**Gallus gallus FLOT2, Flotillin**

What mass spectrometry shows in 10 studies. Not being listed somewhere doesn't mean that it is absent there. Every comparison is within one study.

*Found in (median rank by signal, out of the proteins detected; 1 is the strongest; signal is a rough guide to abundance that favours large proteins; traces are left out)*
  embryonic fibroblasts	rank 810 of 2300 (1 study)
  breast muscle	rank 680 of 1300 (1 study)
  bursa of Fabricius (Gallus gallus with Reticuloendotheliosis virus)	rank 1600 of 5600 (1 study)
  DT40 cells	rank 1800 of 6100 (1 study)
  brain	rank 2400 of 6300 (1 study)
  liver	rank 3000 of 5300 (1 study)
  chondrogenic micromass culture	rank 3800 of 5900 (1 study)
  midbrain	rank 4000 of 5800 (1 study)

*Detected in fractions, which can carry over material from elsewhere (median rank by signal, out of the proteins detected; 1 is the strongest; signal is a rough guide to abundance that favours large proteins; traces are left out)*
  pectoralis major muscle, sarcoplasmic reticulum	rank 200 of 1700 (1 study)

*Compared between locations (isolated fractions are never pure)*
  migrasomes (collagen) vs cell body, in Gallus gallus embryo cells: 3.5-fold higher (n=3)
  migrasomes (trypsin) vs cell body, in Gallus gallus embryo cells: 2.5-fold higher (n=2)